Mus musculus Dgkd Diacylglycerol kinase delta

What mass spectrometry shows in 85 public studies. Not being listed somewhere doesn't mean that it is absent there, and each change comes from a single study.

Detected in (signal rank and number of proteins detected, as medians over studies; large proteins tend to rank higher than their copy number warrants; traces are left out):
  B cells — rank 1700 of 7500 (1 study)
  dentate gyrus — rank 1400 of 4700 (1 study)
  hippocampal neurons — rank 2300 of 8000 (1 study)
  olfactory bulb — rank 2100 of 5200 (2 studies, 1500 to 2800)
  lung adenocarcinoma cells — rank 2500 of 5500 (1 study)
  frontal cortex — rank 2500 of 5400 (2 studies, 2300 to 2700)
  Th2 cells — rank 3000 of 7200 (1 study)
  cerebral cortex — rank 2900 of 6500 (8 studies, middle half 2600 to 3500)
  cortical neurons — rank 3200 of 7700 (2 studies, 1800 to 4600)
  kidney glomerulus — rank 3400 of 8800 (1 study)
  MIN6 cells — rank 3500 of 8300 (1 study)
  cortex — rank 3200 of 6700 (1 study)
  hippocampus — rank 3200 of 6500 (15 studies, middle half 2800 to 3400)
  glomeruli — rank 3900 of 9700 (1 study)
  prefrontal cortex — rank 3000 of 5600 (4 studies, 2400 to 3000)
  brain — rank 3200 of 6000 (18 studies, middle half 2200 to 3400)
  glomerulus — rank 3400 of 6300 (1 study)
  nucleus accumbens — rank 3200 of 5400 (1 study)
  striatum — rank 3800 of 7200 (4 studies, 2900 to 4600)
  heart — rank 3400 of 5500 (1 study)
  kidney — rank 4200 of 8200 (2 studies, 3700 to 4800)
  primary neurons — rank 4500 of 9200 (1 study)
  midbrain — rank 3500 of 5100 (1 study)
  CD8+ T cells — rank 4400 of 7300 (2 studies, 3700 to 5000)
  cancer-associated fibroblasts — rank 3800 of 5500 (1 study)
  podocytes — rank 4700 of 7400 (1 study)
  liver — rank 5100 of 8600 (3 studies, 3900 to 5200)
  bone marrow-derived macrophages — rank 4600 of 7000 (2 studies, 4100 to 5100)
  thymus — rank 5200 of 8000 (1 study)
  lung fibroblasts — rank 4900 of 7100 (1 study)
  B16-F10 cells — rank 5000 of 7400 (1 study)
  lung — rank 5800 of 9400 (2 studies, 5700 to 6000)
  thalamus — rank 5700 of 8800 (1 study)
  stomach — rank 5300 of 7700 (1 study)
  intestine — rank 5400 of 8000 (1 study)
  pancreas — rank 5400 of 7900 (1 study)
  subcutaneous adipose tissue — rank 5800 of 8700 (1 study)

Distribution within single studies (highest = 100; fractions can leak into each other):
  brain 100, kidney 56, liver 46
  hippocampus 100, frontal cortex 94, olfactory bulb 86, septum 51, down to cerebellum 43

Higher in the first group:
  activated vs naive [primary B cells from mouse lymph nodes]: 2.3x (n=3)
  anti-IgM (40 h) vs naive [B cells purified from lymph nodes of adult C57BL/6 mice]: 2.5x (n=3)
  anti-IgM + anti-CD40 (40 h) vs naive [B cells purified from lymph nodes of adult C57BL/6 mice]: 1.9x (n=3)
  anti-IgM + anti-CD40 + IL-4 (40 h) vs naive [B cells purified from lymph nodes of adult C57BL/6 mice]: 2.2x (n=3)
  anti-IgM + IL-4 (40 h) vs naive [B cells purified from lymph nodes of adult C57BL/6 mice]: 1.5x (n=3)
  4 weeks vs 1 week of age [brain of C57BL/6J mice]: 1.5x (n=9)
  CD3/CD28 stimulation for 48 h vs not stimulated, Foxk1 knockout [CD8+ T cells from wild-type mice]: 2.3x (n=4)
  IgE and IL-4 vs untreated [cultured primary mouse mast cells]: quantified only in IgE + IL-4 (n=4)
  IgE and IL-33 vs untreated [cultured primary mouse mast cells]: quantified only in IgE + IL-33 (n=4)

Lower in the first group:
  pilocarpine-induced status epilepticus vs mock treatment, both 4 h after, diazepam given to both [hippocampus of adult male C57BL/6N mice]: 1.4x (n=4)
  Slc6a6 (TauT) knockout vs wild type [Lin-negative leukemia stem cells sorted from spleens of leukemic mice]: 2.3x (n=5)
  4F mini-oocytes (day 21) vs in vivo fully grown oocytes [oocyte-like cells (mini-oocytes) induced in culture from mouse embryonic stem cells vs fully grown oocytes collected from ovaries of mice]: 2.6x (n=3)
  8F mini-oocytes (day 21) vs in vivo fully grown oocytes [oocyte-like cells (mini-oocytes) induced in culture from mouse embryonic stem cells vs fully grown oocytes collected from ovaries of mice]: 2.5x (n=3)

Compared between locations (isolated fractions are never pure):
  cerebellum vs frontal cortex [Mus musculus]: 2.1x lower (n=8)
  dorsal spinal cord vs dorsal root ganglia [Mus musculus]: quantified only in Spinal cord (n=6)
  kidney vs brain [Mus musculus]: 2x lower (n=2)
  kidney vs brain [Mus musculus]: 1.8x lower (n=2)
  liver vs brain [Mus musculus]: 2.3x lower (n=2)
  liver vs brain [Mus musculus]: 2.2x lower (n=2)
  TIS vs parental cell lysate [Mus musculus T-cell blasts]: 25x higher (n=3)
  TIS vs parental cell lysate [Mus musculus T-cell blasts]: 9.3x higher (n=3)

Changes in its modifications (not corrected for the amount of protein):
  S1215 phosphorylation (E9PUQ8): pilocarpine-induced status epilepticus vs mock treatment, both 4 h after, diazepam given to both [hippocampus of adult male C57BL/6N mice]: 2x lower (n=4)
  S44 phosphorylation (E9PUQ8): high KCl (56 mM, 5 min) vs low KCl (5.6 mM, 5 min) [cultured hippocampal neurons from mouse embryos (DIV21)]: 2.5x lower (n=4)
  S44 phosphorylation (E9PUQ8): day 3 vs day 1 after plating, Erk1 R84H [mouse NIH3T3 cell clones stably expressing human Erk1]: 9.5x lower (n=3)
  S44 phosphorylation (E9PUQ8): BVD-523 vs no inhibitor, Erk1 R84S, day 3 [mouse NIH3T3 cell clones stably expressing human Erk1]: 5.1x lower (n=3)
  T45 phosphorylation (E9PUQ8): TrkC D240A;D242A knock-in vs wild type [cortex of 4-6 week-old mice]: 1.4x higher (n=4)